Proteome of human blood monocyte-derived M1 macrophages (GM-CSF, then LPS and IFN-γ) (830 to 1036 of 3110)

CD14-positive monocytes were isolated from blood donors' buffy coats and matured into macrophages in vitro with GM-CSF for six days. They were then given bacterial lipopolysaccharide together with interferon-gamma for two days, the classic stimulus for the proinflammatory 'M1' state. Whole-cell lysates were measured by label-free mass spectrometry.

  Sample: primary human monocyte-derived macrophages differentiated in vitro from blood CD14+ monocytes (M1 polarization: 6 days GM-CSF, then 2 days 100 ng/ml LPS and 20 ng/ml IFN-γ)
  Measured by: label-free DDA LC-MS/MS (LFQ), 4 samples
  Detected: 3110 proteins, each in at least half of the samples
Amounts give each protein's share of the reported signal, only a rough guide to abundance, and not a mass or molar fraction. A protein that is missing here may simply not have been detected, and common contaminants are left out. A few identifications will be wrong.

830. COPB1 Coatomer subunit beta: 0.021%
831. CBR1 Carbonyl reductase [NADPH] 1: 0.021%
832. TMCO1 Calcium load-activated calcium channel: 0.021%
833. RPS10/RPS10P5 Small ribosomal subunit protein eS10: 0.021%
834. COPA Coatomer subunit alpha: 0.021%
835. NDRG2 Protein NDRG2: 0.021%
836. DCTN2 Dynactin subunit 2: 0.021%
837. ARCN1 Coatomer subunit delta: 0.021%
838. PRKAR1A cAMP-dependent protein kinase type I-alpha regulatory subunit: 0.021%
839. ZMPSTE24 CAAX prenyl protease 1 homolog: 0.021%
840. PSMA4 Proteasome subunit alpha type-4: 0.021%
841. RAP2B Ras-related protein Rap-2b: 0.021%
842. ACLY ATP-citrate synthase: 0.021%
843. TM9SF4 Transmembrane 9 superfamily member 4: 0.02%
844. ATG3 Ubiquitin-like-conjugating enzyme ATG3: 0.02%
845. PDCD6IP Programmed cell death 6-interacting protein: 0.02%
846. VCL Vinculin: 0.02%
847. CAPNS1 Calpain small subunit 1: 0.02%
848. EIF1/EIF1B Eukaryotic translation initiation factor 1: 0.02%, found in 3 of 4
849. COX5B Cytochrome c oxidase subunit 5B, mitochondrial: 0.02%
850. PSMB2 Proteasome subunit beta type-2: 0.02%
851. SLAMF7 SLAM family member 7: 0.02%
852. TMEM165 Putative divalent cation/proton antiporter TMEM165: 0.02%
853. PSMD2 26S proteasome non-ATPase regulatory subunit 2: 0.02%
854. NFKB2 Nuclear factor NF-kappa-B p100 subunit: 0.02%
855. CRYZ Quinone oxidoreductase: 0.02%
856. RRAGC/RRAGD Ras-related GTP-binding protein C: 0.02%
857. DNAJC3 DnaJ homolog subfamily C member 3: 0.02%
858. BCL2L13 Bcl-2-like protein 13: 0.02%
859. DOCK8 Dedicator of cytokinesis protein 8: 0.02%
860. PLBD1 Phospholipase B-like 1: 0.02%
861. MTHFD1 C-1-tetrahydrofolate synthase, cytoplasmic: 0.02%
862. RAB29 Ras-related protein Rab-7L1: 0.02%
863. ACADM Medium-chain specific acyl-CoA dehydrogenase, mitochondrial: 0.02%
864. BST2 Bone marrow stromal antigen 2: 0.02%
865. IFIT2 Interferon-induced protein with tetratricopeptide repeats 2: 0.02%
866. SEC13 Protein SEC13 homolog: 0.02%
867. HCK Tyrosine-protein kinase HCK: 0.02%
868. COPB2 Coatomer subunit beta': 0.02%
869. MANF Mesencephalic astrocyte-derived neurotrophic factor: 0.02%
870. HSPB1 Heat shock protein beta-1: 0.019%
871. ITGA5 Integrin alpha-5: 0.019%
872. NAP1L4 Nucleosome assembly protein 1-like 4: 0.019%
873. USP5 Ubiquitin carboxyl-terminal hydrolase 5: 0.019%
874. TSFM Elongation factor Ts, mitochondrial: 0.019%
875. RPL38 Large ribosomal subunit protein eL38: 0.019%
876. SEC61G Protein transport protein Sec61 subunit gamma: 0.019%, found in 3 of 4
877. EPHX1 Epoxide hydrolase 1: 0.019%
878. SURF4 Surfeit locus protein 4: 0.019%
879. SERPINB6 Serpin B6: 0.019%
880. TAF15 TATA-binding protein-associated factor 2N: 0.019%
881. ATP13A1 Endoplasmic reticulum transmembrane helix translocase: 0.019%
882. SRPRB Signal recognition particle receptor subunit beta: 0.019%
883. OCIAD1 OCIA domain-containing protein 1: 0.019%
884. RAP2C Ras-related protein Rap-2c: 0.019%, found in 3 of 4
885. ATP6V0A1 V-type proton ATPase 116 kDa subunit a 1: 0.019%
886. PELP1 Proline-, glutamic acid- and leucine-rich protein 1: 0.019%
887. TMBIM1 Protein lifeguard 3: 0.019%, found in 3 of 4
888. SOD1 Superoxide dismutase [Cu-Zn]: 0.019%
889. TCP1 T-complex protein 1 subunit alpha: 0.019%
890. PDHA1 Pyruvate dehydrogenase E1 component subunit alpha, somatic form, mitochondrial: 0.019%
891. PGLS 6-phosphogluconolactonase: 0.019%
892. ISG20 Interferon-stimulated gene 20 kDa protein: 0.019%
893. AKR7A2 Aflatoxin B1 aldehyde reductase member 2: 0.019%
894. TNFAIP8 Tumor necrosis factor alpha-induced protein 8: 0.019%
895. GORASP2 Golgi reassembly-stacking protein 2: 0.019%
896. ADAR Double-stranded RNA-specific adenosine deaminase: 0.019%
897. PAFAH1B2 Platelet-activating factor acetylhydrolase IB subunit alpha2: 0.019%
898. MYDGF Myeloid-derived growth factor: 0.019%
899. AP1G1 AP-1 complex subunit gamma-1: 0.019%
900. NARS1 Asparagine--tRNA ligase, cytoplasmic: 0.019%
901. TRIM25 E3 ubiquitin/ISG15 ligase TRIM25: 0.019%
902. FKBP2 Peptidyl-prolyl cis-trans isomerase FKBP2: 0.019%
903. MPO Myeloperoxidase: 0.018%
904. IDH3B Isocitrate dehydrogenase [NAD] subunit beta, mitochondrial: 0.018%
905. CTSA Lysosomal protective protein: 0.018%
906. SCFD1 Sec1 family domain-containing protein 1: 0.018%
907. CNN2 Calponin-2: 0.018%
908. RETREG3 Reticulophagy regulator 3: 0.018%
909. RCN1 Reticulocalbin-1: 0.018%
910. TPT1 Translationally-controlled tumor protein: 0.018%
911. SIGLEC1 Sialoadhesin: 0.018%
912. CCAR2 Cell cycle and apoptosis regulator protein 2: 0.018%
913. RAB11FIP1 Rab11 family-interacting protein 1: 0.018%
914. NDUFA8 NADH dehydrogenase [ubiquinone] 1 alpha subcomplex subunit 8: 0.018%
915. TSN Translin: 0.018%
916. SSB Lupus La protein: 0.018%
917. SDHC Succinate dehydrogenase cytochrome b560 subunit, mitochondrial: 0.018%
918. MX2 Interferon-induced GTP-binding protein Mx2: 0.018%
919. ILVBL 2-hydroxyacyl-CoA lyase 2: 0.018%
920. TMED5 Transmembrane emp24 domain-containing protein 5: 0.018%
921. LRRFIP1 Leucine-rich repeat flightless-interacting protein 1: 0.018%
922. ACOT1/ACOT2 Acyl-coenzyme A thioesterase 1: 0.018%
923. ANXA7 Annexin A7: 0.018%
924. EIF6 Eukaryotic translation initiation factor 6: 0.018%
925. PRPF4 U4/U6 small nuclear ribonucleoprotein Prp4: 0.018%
926. NME1 Nucleoside diphosphate kinase A: 0.018%
927. TRA2B Transformer-2 protein homolog beta: 0.018%
928. IFIT1 Antiviral innate immune response effector IFIT1: 0.018%
929. PPP2CB Serine/threonine-protein phosphatase 2A catalytic subunit beta isoform: 0.018%
930. CD1B T-cell surface glycoprotein CD1b: 0.018%
931. PPP1R7 Protein phosphatase 1 regulatory subunit 7: 0.018%
932. PRKCD Protein kinase C delta type: 0.018%
933. G3BP1 Ras GTPase-activating protein-binding protein 1: 0.018%
934. CD82 CD82 antigen: 0.018%
935. PGM2 Phosphopentomutase: 0.018%
936. TRAP1 Heat shock protein 75 kDa, mitochondrial: 0.018%
937. MYADM Myeloid-associated differentiation marker: 0.018%
938. GNPDA1 Glucosamine-6-phosphate deaminase 1: 0.018%
939. KPNA4 Importin subunit alpha-3: 0.018%
940. PFKP ATP-dependent 6-phosphofructokinase, platelet type: 0.017%
941. CD63 CD63 antigen: 0.017%, found in 2 of 4
942. MYH14 Myosin-14: 0.017%, found in 2 of 4
943. SNRNP70 U1 small nuclear ribonucleoprotein 70 kDa: 0.017%
944. TBXAS1 Thromboxane-A synthase: 0.017%
945. SLC25A1 Tricarboxylate transport protein, mitochondrial: 0.017%
946. FLII Protein flightless-1 homolog: 0.017%
947. AP1M1 AP-1 complex subunit mu-1: 0.017%
948. RABGGTB Geranylgeranyl transferase type-2 subunit beta: 0.017%, found in 2 of 4
949. PGRMC1 Membrane-associated progesterone receptor component 1: 0.017%
950. TNS3 Tensin-3: 0.017%
951. ITGB1 Integrin beta-1: 0.017%
952. CAPN1 Calpain-1 catalytic subunit: 0.017%
953. NPEPPS Puromycin-sensitive aminopeptidase: 0.017%
954. VPS26A Vacuolar protein sorting-associated protein 26A: 0.017%
955. UBE2V1 Ubiquitin-conjugating enzyme E2 variant 1: 0.017%
956. EIF2S1 Eukaryotic translation initiation factor 2 subunit 1: 0.017%
957. KHSRP Far upstream element-binding protein 2: 0.017%
958. EIF2S2 Eukaryotic translation initiation factor 2 subunit 2: 0.017%
959. COPZ1 Coatomer subunit zeta-1: 0.017%
960. NDUFV1 NADH dehydrogenase [ubiquinone] flavoprotein 1, mitochondrial: 0.017%
961. SNX2 Sorting nexin-2: 0.017%
962. PA2G4 Proliferation-associated protein 2G4: 0.017%
963. HNRNPH3 Heterogeneous nuclear ribonucleoprotein H3: 0.017%
964. CLPTM1 Putative lipid scramblase CLPTM1: 0.017%
965. SNRPD1 Small nuclear ribonucleoprotein Sm D1: 0.017%
966. PLSCR1 Phospholipid scramblase 1: 0.017%
967. RNF213 E3 ubiquitin-protein ligase RNF213: 0.017%
968. KTN1 Kinectin: 0.017%
969. SLC25A20 Mitochondrial carnitine/acylcarnitine carrier protein: 0.017%
970. RAB35 Ras-related protein Rab-35: 0.017%
971. RPL37A Large ribosomal subunit protein eL43: 0.017%
972. EVI2B Protein EVI2B: 0.017%
973. EIF3M Eukaryotic translation initiation factor 3 subunit M: 0.017%
974. GRHPR Glyoxylate reductase/hydroxypyruvate reductase: 0.017%
975. APOE Apolipoprotein E: 0.017%
976. DHCR24 Delta(24)-sterol reductase: 0.017%
977. PSMC2 26S proteasome regulatory subunit 7: 0.016%
978. NUB1 NEDD8 ultimate buster 1: 0.016%
979. RPL36AL Ribosomal protein eL42-like: 0.016%
980. HEBP2 Heme-binding protein 2: 0.016%, found in 3 of 4
981. NECAP2 Adaptin ear-binding coat-associated protein 2: 0.016%
982. DARS1 Aspartate--tRNA ligase, cytoplasmic: 0.016%
983. TXNDC12 Thioredoxin domain-containing protein 12: 0.016%
984. STT3B Dolichyl-diphosphooligosaccharide--protein glycosyltransferase subunit STT3B: 0.016%
985. MYO1E Unconventional myosin-Ie: 0.016%
986. ABCD1 ATP-binding cassette sub-family D member 1: 0.016%
987. SCCPDH Saccharopine dehydrogenase-like oxidoreductase: 0.016%
988. UQCRQ Cytochrome b-c1 complex subunit 8: 0.016%
989. STIM1 Stromal interaction molecule 1: 0.016%
990. VPS18 Vacuolar protein sorting-associated protein 18 homolog: 0.016%
991. FDPS Farnesyl pyrophosphate synthase: 0.016%
992. LAMTOR3 Ragulator complex protein LAMTOR3: 0.016%
993. BAK1 Bcl-2 homologous antagonist/killer: 0.016%
994. PSMA2 Proteasome subunit alpha type-2: 0.016%
995. SYK Tyrosine-protein kinase SYK: 0.016%
996. ALDH9A1 4-trimethylaminobutyraldehyde dehydrogenase: 0.016%
997. MOB1A/MOB1B MOB kinase activator 1A: 0.016%
998. PGRMC2 Membrane-associated progesterone receptor component 2: 0.016%
999. EIF3F Eukaryotic translation initiation factor 3 subunit F: 0.016%
1000. RSU1 Ras suppressor protein 1: 0.016%
1001. CPT1A Carnitine O-palmitoyltransferase 1, liver isoform: 0.016%
1002. NACA Nascent polypeptide-associated complex subunit alpha, muscle-specific form: 0.016%
1003. SUCLG2 Succinate--CoA ligase [GDP-forming] subunit beta, mitochondrial: 0.016%
1004. ABHD16A Phosphatidylserine lipase ABHD16A: 0.016%
1005. IFIH1 Interferon-induced helicase C domain-containing protein 1: 0.016%
1006. PRCP Lysosomal Pro-X carboxypeptidase: 0.016%
1007. CAND1 Cullin-associated NEDD8-dissociated protein 1: 0.016%
1008. SACM1L Phosphatidylinositol-3-phosphatase SAC1: 0.016%
1009. NCLN BOS complex subunit NCLN: 0.016%
1010. GART Trifunctional purine biosynthetic protein adenosine-3: 0.016%
1011. SNX3 Sorting nexin-3: 0.016%
1012. FKBP1A Peptidyl-prolyl cis-trans isomerase FKBP1A: 0.016%
1013. ACOX1 Peroxisomal acyl-coenzyme A oxidase 1: 0.016%
1014. EIF4A3 Eukaryotic initiation factor 4A-III: 0.016%
1015. SULT1A1 Sulfotransferase 1A1: 0.016%
1016. MOGS Mannosyl-oligosaccharide glucosidase: 0.016%
1017. VPS52 Vacuolar protein sorting-associated protein 52 homolog: 0.016%, found in 2 of 4
1018. HNRNPAB Heterogeneous nuclear ribonucleoprotein A/B: 0.016%
1019. DNM2 Dynamin-2: 0.016%
1020. PLBD2 Putative phospholipase B-like 2: 0.016%
1021. MESD LRP chaperone MESD: 0.016%
1022. ATP2B1 Plasma membrane calcium-transporting ATPase 1: 0.015%
1023. STAT5A Signal transducer and activator of transcription 5A: 0.015%
1024. EPB41L3 Band 4.1-like protein 3: 0.015%
1025. HINT2 Adenosine 5'-monophosphoramidase HINT2: 0.015%
1026. PCNA Proliferating cell nuclear antigen: 0.015%
1027. GARS1 Glycine--tRNA ligase: 0.015%
1028. TOMM70 Mitochondrial import receptor subunit TOM70: 0.015%
1029. SF3B3 Splicing factor 3B subunit 3: 0.015%
1030. LNPEP Leucyl-cystinyl aminopeptidase: 0.015%
1031. CERS2 Ceramide synthase 2: 0.015%
1032. WNK1 Serine/threonine-protein kinase WNK1: 0.015%, found in 2 of 4
1033. TPD52L2 Tumor protein D54: 0.015%
1034. PURB Transcriptional regulator protein Pur-beta: 0.015%
1035. QARS1 Glutamine--tRNA ligase: 0.015%
1036. EIF3C/EIF3CL Eukaryotic translation initiation factor 3 subunit C: 0.015%